## Proteome of CD45+ CD11b+ myeloid cells sorted from mouse blood (1 to 240 of 6008)

White blood cells were isolated from the blood of C57BL/6 mice after red cell lysis. Cells carrying both the pan-leukocyte marker CD45 and the integrin CD11b were then sorted by flow cytometry. In mouse blood these cells are mainly neutrophils, with monocytes and eosinophils, so the sample is a mixture of circulating innate immune cells rather than a single type.

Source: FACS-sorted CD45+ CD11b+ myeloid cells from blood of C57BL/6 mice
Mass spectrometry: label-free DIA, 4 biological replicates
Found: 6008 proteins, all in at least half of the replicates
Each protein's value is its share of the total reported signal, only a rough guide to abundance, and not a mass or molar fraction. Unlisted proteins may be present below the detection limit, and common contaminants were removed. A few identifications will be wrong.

| Gene | Accession | Name | Share (%) | Seen in |
| --- | --- | --- | --- | --- |
| H2bc1 | P70696 | Histone H2B type 1-A | 9.3 | 4/4 |
| S100a9 | P31725 | Protein S100-A9 | 7.3 | 4/4 |
| H4c1 | P62806 | Histone H4 | 5.6 | 4/4 |
| H2ax | P27661 | Histone H2AX | 5.4 | 4/4 |
| H2bc3 | Q64475 | Histone H2B type 1-B | 5.3 | 4/4 |
| H3c1/H3c2 | P68433 | Histone H3.1 | 3 | 4/4 |
| Nme1 | P15532 | Nucleoside diphosphate kinase A | 2.9 | 4/4 |
| H2ac4/H2ac6/H2ac7/… | C0HKE1 | Histone H2A type 1-B | 2.1 | 4/4 |
| Prg2 | Q61878 | Bone marrow proteoglycan | 1.1 | 4/4 |
| H1-2 | P15864 | Histone H1.2 | 1.1 | 4/4 |
| Ngp | O08692 | Neutrophilic granule protein | 0.62 | 4/4 |
| Lcn2 | P11672 | Neutrophil gelatinase-associated lipocalin | 0.59 | 4/4 |
| Ltf | P08071 | Lactotransferrin | 0.54 | 4/4 |
| Pfn1 | P62962 | Profilin-1 | 0.52 | 4/4 |
| Lyz2 | P08905 | Lysozyme C-2 | 0.51 | 4/4 |
| Anxa1 | P10107 | Annexin A1 | 0.51 | 4/4 |
| Coro1a | O89053 | Coronin-1A | 0.48 | 4/4 |
| Tkt | P40142 | Transketolase | 0.46 | 4/4 |
| H1-1 | P43275 | Histone H1.1 | 0.43 | 4/4 |
| Epx | P49290 | Eosinophil peroxidase | 0.43 | 4/4 |
| Ear1 | P97426 | Eosinophil cationic protein 1 | 0.42 | 4/4 |
| H1-4 | P43274 | Histone H1.4 | 0.41 | 4/4 |
| Mpo | P11247 | Myeloperoxidase | 0.37 | 4/4 |
| Pkm | P52480 | Pyruvate kinase PKM | 0.36 | 4/4 |
| Ear2 | P97425 | Eosinophil cationic protein 2 | 0.35 | 4/4 |
| Cse1l | Q9ERK4 | Exportin-2 | 0.33 | 4/4 |
| Myh9 | Q8VDD5 | Myosin-9 | 0.32 | 4/4 |
| Ppia | P17742 | Peptidyl-prolyl cis-trans isomerase A | 0.31 | 4/4 |
| Dok3 | Q9QZK7 | Docking protein 3 | 0.3 | 4/4 |
| Eno1 | P17182 | Alpha-enolase | 0.3 | 4/4 |
| Lcp1 | Q61233 | Plastin-2 | 0.27 | 4/4 |
| Camp | P51437 | Cathelicidin antimicrobial peptide | 0.27 | 4/4 |
| Hmgb2 | P30681 | High mobility group protein B2 | 0.26 | 4/4 |
| Cfl1 | P18760 | Cofilin-1 | 0.26 | 4/4 |
| Eef1a1 | P10126 | Elongation factor 1-alpha 1 | 0.26 | 4/4 |
| H1-5 | P43276 | Histone H1.5 | 0.25 | 4/4 |
| Lta4h | P24527 | Leukotriene A-4 hydrolase | 0.24 | 4/4 |
| S100a8 | P27005 | Protein S100-A8 | 0.24 | 4/4 |
| Hspa8 | P63017 | Heat shock cognate 71 kDa protein | 0.24 | 4/4 |
| Arhgdib | Q61599 | Rho GDP-dissociation inhibitor 2 | 0.23 | 4/4 |
| Msn | P26041 | Moesin | 0.22 | 4/4 |
| Preb | Q9WUQ2 | Guanine nucleotide-exchange factor SEC12 | 0.21 | 4/4 |
| Chordc1 | Q9D1P4 | Cysteine and histidine-rich domain-containing protein 1 | 0.21 | 4/4 |
| Ldha | P06151 | L-lactate dehydrogenase A chain | 0.2 | 4/4 |
| Elane | Q3UP87 | Neutrophil elastase | 0.2 | 4/4 |
| Hba-a1 | Q91VB8 | Alpha globin 1 | 0.19 | 4/4 |
| Serpinb1a | Q9D154 | Leukocyte elastase inhibitor A | 0.18 | 4/4 |
| C4b | P01029 | Complement C4-B | 0.18 | 4/4 |
| Vim | P20152 | Vimentin | 0.18 | 4/4 |
| Rac2 | Q05144 | Ras-related C3 botulinum toxin substrate 2 | 0.18 | 4/4 |
| Anxa2 | P07356 | Annexin A2 | 0.18 | 4/4 |
| Hmgb1 | P63158 | High mobility group protein B1 | 0.18 | 4/4 |
| Clic4 | Q9QYB1 | Chloride intracellular channel protein 4 | 0.17 | 4/4 |
| Eno3 | P21550 | Beta-enolase | 0.17 | 4/4 |
| Pglyrp1 | O88593 | Peptidoglycan recognition protein 1 | 0.17 | 4/4 |
| Etfb | Q9DCW4 | Electron transfer flavoprotein subunit beta | 0.16 | 4/4 |
| Tpi1 | P17751 | Triosephosphate isomerase | 0.16 | 4/4 |
| Chil3 | O35744 | Chitinase-like protein 3 | 0.16 | 4/4 |
| Ran | P62827 | GTP-binding nuclear protein Ran | 0.16 | 4/4 |
| Pgd | Q9DCD0 | 6-phosphogluconate dehydrogenase, decarboxylating | 0.15 | 4/4 |
| Cap1 | P40124 | Adenylyl cyclase-associated protein 1 | 0.15 | 4/4 |
| Pgk1 | P09411 | Phosphoglycerate kinase 1 | 0.15 | 4/4 |
| Iqgap1 | Q9JKF1 | Ras GTPase-activating-like protein IQGAP1 | 0.15 | 4/4 |
| Pzp | Q61838 | Pregnancy zone protein | 0.15 | 4/4 |
| Hars1 | Q61035 | Histidine--tRNA ligase, cytoplasmic | 0.15 | 4/4 |
| Nif3l1 | Q9EQ80 | NIF3-like protein 1 | 0.14 | 4/4 |
| Pgam1 | Q9DBJ1 | Phosphoglycerate mutase 1 | 0.14 | 4/4 |
| Gpi | P06745 | Glucose-6-phosphate isomerase | 0.14 | 4/4 |
| Tln1 | P26039 | Talin-1 | 0.14 | 4/4 |
| Hsp90aa1 | P07901 | Heat shock protein HSP 90-alpha | 0.13 | 4/4 |
| Aaas | P58742 | Aladin | 0.13 | 4/4 |
| Ear6 | Q923L7 | Ear6 protein | 0.13 | 4/4 |
| Aldh3b1 | Q80VQ0 | Aldehyde dehydrogenase family 3 member B1 | 0.13 | 4/4 |
| Rps27a | P62983 | Ubiquitin-ribosomal protein eS31 fusion protein | 0.13 | 4/4 |
| Xpnpep1 | Q3UE92 | Xaa-Pro aminopeptidase 1 | 0.13 | 4/4 |
| Snrpa | Q62189 | U1 small nuclear ribonucleoprotein A | 0.13 | 4/4 |
| Eif2s1 | Q6ZWX6 | Eukaryotic translation initiation factor 2 subunit 1 | 0.13 | 4/4 |
| Slc25a5 | P51881 | ADP/ATP translocase 2 | 0.13 | 4/4 |
| Arap3 | Q8R5G7 | Arf-GAP with Rho-GAP domain, ANK repeat and PH domain-containing protein 3 | 0.12 | 4/4 |
| Alox5ap | P30355 | Arachidonate 5-lipoxygenase-activating protein | 0.12 | 4/4 |
| Tubb4a | Q9D6F9 | Tubulin beta-4A chain | 0.12 | 4/4 |
| H2az1/H2az2 | P0C0S6 | Histone H2A.Z | 0.12 | 4/4 |
| Arpc3 | Q9JM76 | Actin-related protein 2/3 complex subunit 3 | 0.12 | 4/4 |
| Taldo1 | Q93092 | Transaldolase | 0.11 | 4/4 |
| Arpc4 | P59999 | Actin-related protein 2/3 complex subunit 4 | 0.11 | 4/4 |
| Isyna1 | Q9JHU9 | Inositol-3-phosphate synthase 1 | 0.11 | 4/4 |
| Arhgap9 | Q1HDU4 | ArhGAP9 | 0.11 | 4/4 |
| Hnrnpa2b1 | A0ABA7IW04 | Heterogeneous nuclear ribonucleoproteins A2/B1 | 0.11 | 4/4 |
| Mrpl17 | Q9D8P4 | Large ribosomal subunit protein bL17m | 0.11 | 4/4 |
| Ctsg | P28293 | Cathepsin G | 0.1 | 4/4 |
| Aldoa | P05064 | Fructose-bisphosphate aldolase A | 0.1 | 4/4 |
| Actr3 | Q99JY9 | Actin-related protein 3 | 0.1 | 4/4 |
| Prdx2 | Q61171 | Peroxiredoxin-2 | 0.1 | 4/4 |
| Znf598 | Q80YR4 | E3 ubiquitin-protein ligase ZNF598 | 0.1 | 4/4 |
| Pgm1 | Q9D0F9 | Phosphoglucomutase-1 | 0.1 | 4/4 |
| Hnrnpa3 | Q8BG05 | Heterogeneous nuclear ribonucleoprotein A3 | 0.099 | 4/4 |
| Itgam | E9Q604 | Integrin alpha M | 0.099 | 4/4 |
| Retnlg | Q8K426 | Resistin-like gamma | 0.098 | 4/4 |
| Ywhah | P68510 | 14-3-3 protein eta | 0.098 | 4/4 |
| Mmp9 | P41245 | Matrix metalloproteinase-9 | 0.097 | 4/4 |
| Ugp2 | Q91ZJ5 | UTP--glucose-1-phosphate uridylyltransferase | 0.097 | 4/4 |
| Zdhhc13 | Q9CWU2 | Palmitoyltransferase ZDHHC13 | 0.095 | 4/4 |
| Samd9l | E9PX59 | Sterile alpha motif domain-containing protein 9-like | 0.094 | 4/4 |
| Ptpn6 | P29351 | Tyrosine-protein phosphatase non-receptor type 6 | 0.093 | 4/4 |
| Mcu | Q3UMR5 | Calcium uniporter protein, mitochondrial | 0.09 | 4/4 |
| Snx1 | Q6NZD2 | Sorting nexin-1 | 0.09 | 4/4 |
| Myl12a | Q6ZWQ9 | Myosin, light chain 12A, regulatory, non-sarcomeric | 0.09 | 4/4 |
| Slc4a1 | P04919 | Band 3 anion transport protein | 0.089 | 4/4 |
| Plau | P06869 | Urokinase-type plasminogen activator | 0.089 | 4/4 |
| Actn4 | P57780 | Alpha-actinin-4 | 0.087 | 4/4 |
| Rab10 | P61027 | Ras-related protein Rab-10 | 0.086 | 4/4 |
| Cst3 | P21460 | Cystatin-C | 0.086 | 4/4 |
| Arpc1b | Q9WV32 | Actin-related protein 2/3 complex subunit 1B | 0.086 | 4/4 |
| Rhoa | Q9QUI0 | Transforming protein RhoA | 0.086 | 4/4 |
| Dstn | Q9R0P5 | Destrin | 0.086 | 4/4 |
| Hspa5 | P20029 | Endoplasmic reticulum chaperone BiP | 0.085 | 4/4 |
| Anxa6 | F8WIT2 | Annexin | 0.085 | 4/4 |
| Tmem63a | Q91YT8 | Mechanosensitive cation channel TMEM63A | 0.084 | 4/4 |
| Itgb2 | P11835 | Integrin beta-2 | 0.084 | 4/4 |
| Ptprd | Q64487 | Receptor-type tyrosine-protein phosphatase delta | 0.084 | 4/4 |
| Alb | P07724 | Albumin | 0.083 | 4/4 |
| H1-3 | P43277 | Histone H1.3 | 0.083 | 4/4 |
| Flna | Q8BTM8 | Filamin-A | 0.082 | 4/4 |
| Hsp90ab1 | P11499 | Heat shock protein HSP 90-beta | 0.081 | 4/4 |
| Ddx47 | Q9CWX9 | Probable ATP-dependent RNA helicase DDX47 | 0.081 | 4/4 |
| Ostf1 | Q62422 | Osteoclast-stimulating factor 1 | 0.081 | 4/4 |
| G6pdx | Q00612 | Glucose-6-phosphate 1-dehydrogenase X | 0.081 | 4/4 |
| Eef2 | P58252 | Elongation factor 2 | 0.08 | 4/4 |
| Dync1h1 | Q9JHU4 | Cytoplasmic dynein 1 heavy chain 1 | 0.08 | 4/4 |
| Gsn | P13020 | Gelsolin | 0.08 | 4/4 |
| Alox15 | P39654 | Polyunsaturated fatty acid lipoxygenase ALOX15 | 0.079 | 4/4 |
| Tap1 | P21958 | Antigen peptide transporter 1 | 0.079 | 4/4 |
| Dock8 | Q8C147 | Dedicator of cytokinesis protein 8 | 0.079 | 4/4 |
| Ruvbl2 | Q9WTM5 | RuvB-like 2 | 0.078 | 4/4 |
| Col3a1 | P08121 | Collagen alpha-1(III) chain | 0.077 | 4/4 |
| Rab14 | Q91V41 | Ras-related protein Rab-14 | 0.077 | 4/4 |
| Gsr | P47791 | Glutathione reductase, mitochondrial | 0.077 | 4/4 |
| Actr2 | P61161 | Actin-related protein 2 | 0.076 | 4/4 |
| Ptbp3 | Q8BHD7 | Polypyrimidine tract-binding protein 3 | 0.076 | 4/4 |
| Hnrnpd | Q60668 | Heterogeneous nuclear ribonucleoprotein D0 | 0.075 | 4/4 |
| Cotl1 | Q9CQI6 | Coactosin-like protein | 0.074 | 4/4 |
| Sarnp | Q9D1J3 | SAP domain-containing ribonucleoprotein | 0.074 | 4/4 |
| Arpc2 | Q9CVB6 | Actin-related protein 2/3 complex subunit 2 | 0.073 | 4/4 |
| Aldoc | P05063 | Fructose-bisphosphate aldolase C | 0.073 | 4/4 |
| Cdc42 | P60766 | Cell division control protein 42 homolog | 0.073 | 4/4 |
| Prdx5 | P99029 | Peroxiredoxin-5, mitochondrial | 0.072 | 4/4 |
| Golga2 | Q921M4 | Golgin subfamily A member 2 | 0.072 | 4/4 |
| Mdh2 | P08249 | Malate dehydrogenase, mitochondrial | 0.072 | 4/4 |
| Numa1 | E9Q7G0 | Nuclear mitotic apparatus protein 1 | 0.072 | 4/4 |
| Macroh2a1 | Q9QZQ8 | Core histone macro-H2A.1 | 0.071 | 4/4 |
| Trap1 | Q9CQN1 | Heat shock protein 75 kDa, mitochondrial | 0.071 | 4/4 |
| Tuba8 | Q9JJZ2 | Tubulin alpha-8 chain | 0.07 | 4/4 |
| Wdr1 | O88342 | WD repeat-containing protein 1 | 0.07 | 4/4 |
| Arhgdia | Q99PT1 | Rho GDP-dissociation inhibitor 1 | 0.069 | 4/4 |
| Rap1b | Q99JI6 | Ras-related protein Rap-1b | 0.069 | 4/4 |
| C3 | P01027 | Complement C3 | 0.069 | 4/4 |
| Pafah1b1 | P63005 | Platelet-activating factor acetylhydrolase IB subunit beta | 0.068 | 4/4 |
| Ncf2 | O70145 | Neutrophil cytosol factor 2 | 0.068 | 4/4 |
| Rps14 | P62264 | Small ribosomal subunit protein uS11 | 0.067 | 4/4 |
| Capza1 | Q5RKN9 | F-actin-capping protein subunit alpha | 0.066 | 4/4 |
| Col6a1 | Q04857 | Collagen alpha-1(VI) chain | 0.065 | 4/4 |
| Cct3 | P80318 | T-complex protein 1 subunit gamma | 0.064 | 4/4 |
| Capg | Q99LB4 | Macrophage-capping protein | 0.063 | 4/4 |
| Ptprc | P06800 | Receptor-type tyrosine-protein phosphatase C | 0.063 | 4/4 |
| Pura | P42669 | Transcriptional activator protein Pur-alpha | 0.062 | 4/4 |
| Hnrnpu | Q8VEK3 | Heterogeneous nuclear ribonucleoprotein U | 0.062 | 4/4 |
| Nup214 | Q80U93 | Nuclear pore complex protein Nup214 | 0.061 | 4/4 |
| Aldh2 | P47738 | Aldehyde dehydrogenase, mitochondrial | 0.061 | 4/4 |
| Nono | Q99K48 | Non-POU domain-containing octamer-binding protein | 0.061 | 4/4 |
| Hcls1 | P49710 | Hematopoietic lineage cell-specific protein | 0.06 | 4/4 |
| Gnai2 | P08752 | Guanine nucleotide-binding protein G(i) subunit alpha-2 | 0.06 | 4/4 |
| Hnrnpk | B2M1R6 | Heterogeneous nuclear ribonucleoprotein K | 0.06 | 4/4 |
| Ehd4 | Q9EQP2 | EH domain-containing protein 4 | 0.06 | 4/4 |
| Prss34 | Q80UR4 | Mast cell protease-11 | 0.06 | 4/4 |
| Stat5b | P42232 | Signal transducer and activator of transcription 5B | 0.06 | 4/4 |
| Emd | O08579 | Emerin | 0.059 | 4/4 |
| Cul5 | Q9D5V5 | Cullin-5 | 0.059 | 4/4 |
| Lipa | Q9Z0M5 | Lysosomal acid lipase/cholesteryl ester hydrolase | 0.059 | 4/4 |
| Csnk1a1 | Q8BK63 | Casein kinase I isoform alpha | 0.059 | 4/4 |
| Idh3b | Q91VA7 | Isocitrate dehydrogenase | 0.058 | 4/4 |
| Tubb4b | P68372 | Tubulin beta-4B chain | 0.058 | 4/4 |
| Stat1 | A0A087WSP5 | Signal transducer and activator of transcription | 0.058 | 4/4 |
| Akr1b1 | P45376 | Aldo-keto reductase family 1 member B1 | 0.058 | 4/4 |
| Capzb | A2AMW0 | F-actin-capping protein subunit beta | 0.058 | 4/4 |
| Fbn2 | Q61555 | Fibrillin-2 | 0.057 | 4/4 |
| Hsd17b10 | Q99N15 | 3-hydroxyacyl-CoA dehydrogenase type-2 | 0.057 | 4/4 |
| Gdi2 | Q61598 | Rab GDP dissociation inhibitor beta | 0.056 | 4/4 |
| Rpl35a | O55142 | Large ribosomal subunit protein eL33 | 0.056 | 4/4 |
| Ahnak | E9Q616 | AHNAK nucleoprotein | 0.056 | 4/4 |
| Cybb | Q61093 | NADPH oxidase 2 | 0.056 | 4/4 |
| Sptb | P15508 | Spectrin beta chain, erythrocytic | 0.056 | 4/4 |
| Ppib | P24369 | Peptidyl-prolyl cis-trans isomerase B | 0.055 | 4/4 |
| Mcm4 | P49717 | DNA replication licensing factor MCM4 | 0.055 | 4/4 |
| Pygl | Q9ET01 | Glycogen phosphorylase, liver form | 0.055 | 4/4 |
| Mmp8 | O70138 | Neutrophil collagenase | 0.055 | 4/4 |
| Vcl | Q64727 | Vinculin | 0.054 | 4/4 |
| Ahcy | P50247 | Adenosylhomocysteinase | 0.054 | 4/4 |
| Lbr | Q3U9G9 | Delta(14)-sterol reductase LBR | 0.054 | 4/4 |
| Srsf3 | P84104 | Serine/arginine-rich splicing factor 3 | 0.053 | 4/4 |
| Atp5f1a | Q03265 | ATP synthase F(1) complex subunit alpha, mitochondrial | 0.053 | 4/4 |
| Arf5 | P84084 | ADP-ribosylation factor 5 | 0.052 | 4/4 |
| Pdia3 | P27773 | Protein disulfide-isomerase A3 | 0.052 | 4/4 |
| Cd177 | Q8R2S8 | CD177 antigen | 0.052 | 4/4 |
| Gk | Q64516 | Glycerol kinase | 0.052 | 4/4 |
| Cbx3 | P23198 | Chromobox protein homolog 3 | 0.052 | 4/4 |
| Arpc5 | Q9CPW4 | Actin-related protein 2/3 complex subunit 5 | 0.052 | 4/4 |
| Ncl | P09405 | Nucleolin | 0.051 | 4/4 |
| Evl | P70429 | Ena/VASP-like protein | 0.051 | 4/4 |
| Anxa11 | P97384 | Annexin A11 | 0.051 | 4/4 |
| Rps10 | P63325 | Small ribosomal subunit protein eS10 | 0.051 | 4/4 |
| Actn1 | Q7TPR4 | Alpha-actinin-1 | 0.05 | 4/4 |
| Vasp | P70460 | Vasodilator-stimulated phosphoprotein | 0.05 | 4/4 |
| Kif5b | Q61768 | Kinesin-1 heavy chain | 0.05 | 4/4 |
| Stt3a | P46978 | Dolichyl-diphosphooligosaccharide--protein glycosyltransferase subunit STT3A | 0.05 | 4/4 |
| Man2b1 | O09159 | Lysosomal alpha-mannosidase | 0.05 | 4/4 |
| Ephb4 | P54761 | Ephrin type-B receptor 4 | 0.049 | 4/4 |
| Sh3bgrl3 | Q91VW3 | SH3 domain-binding glutamic acid-rich-like protein 3 | 0.049 | 4/4 |
| Blmh | Q8R016 | Bleomycin hydrolase | 0.048 | 4/4 |
| Tpp2 | Q64514 | Tripeptidyl-peptidase 2 | 0.048 | 4/4 |
| Tbxas1 | P36423 | Thromboxane-A synthase | 0.048 | 4/4 |
| Copb1 | Q9JIF7 | Coatomer subunit beta | 0.047 | 4/4 |
| Pcyox1 | Q9CQF9 | Prenylcysteine oxidase 1 | 0.047 | 4/4 |
| Rps18 | P62270 | Small ribosomal subunit protein uS13 | 0.047 | 4/4 |
| Snrpe | P62305 | Small nuclear ribonucleoprotein E | 0.046 | 4/4 |
| Tagln2 | Q9WVA4 | Transgelin-2 | 0.046 | 4/4 |
| Samhd1 | Q60710 | Deoxynucleoside triphosphate triphosphohydrolase SAMHD1 | 0.046 | 4/4 |
| Adss1 | P28650 | Adenylosuccinate synthetase isozyme 1 | 0.046 | 4/4 |
| Atp2a3 | B1ATS5 | Calcium-transporting ATPase | 0.046 | 4/4 |
| F13a1 | Q8BH61 | Coagulation factor XIII A chain | 0.046 | 4/4 |
| Mtco2 | P00405 | Cytochrome c oxidase subunit 2 | 0.046 | 4/4 |
| Eif5a | P63242 | Eukaryotic translation initiation factor 5A-1 | 0.046 | 4/4 |
| Pde3b | Q61409 | cGMP-inhibited 3',5'-cyclic phosphodiesterase 3B | 0.045 | 3/4 |
| Rab7a | P51150 | Ras-related protein Rab-7a | 0.045 | 4/4 |
| Syne1 | A0A1L1STC6 | Nesprin-1 | 0.045 | 4/4 |
| Hsp90b1 | P08113 | Endoplasmin | 0.045 | 4/4 |
| Thbs1 | Q80YQ1 | Thrombospondin-1 | 0.044 | 4/4 |
| Abcb6 | Q9DC29 | ATP-binding cassette sub-family B member 6 | 0.044 | 4/4 |
| Nme1nme2 | E9PZF0 | Nucleoside diphosphate kinase | 0.044 | 4/4 |
| Gpx1 | P11352 | Glutathione peroxidase 1 | 0.044 | 4/4 |
| Anxa3 | O35639 | Annexin A3 | 0.044 | 4/4 |

Neutrophil granule and antimicrobial proteins such as S100-A9, neutrophilic granule protein, lipocalin-2, lactotransferrin, cathelicidin, myeloperoxidase and lysozyme rank high, consistent with neutrophils dominating the sorted population. Eosinophil granule proteins (eosinophil peroxidase, eosinophil cationic proteins 1 and 2, bone marrow proteoglycan) are also prominent, and core histones sit at the very top. Values are each protein's share of the total measured intensity, not absolute amounts. Because the cells were sorted from whole blood, some plasma proteins may have been carried over with them.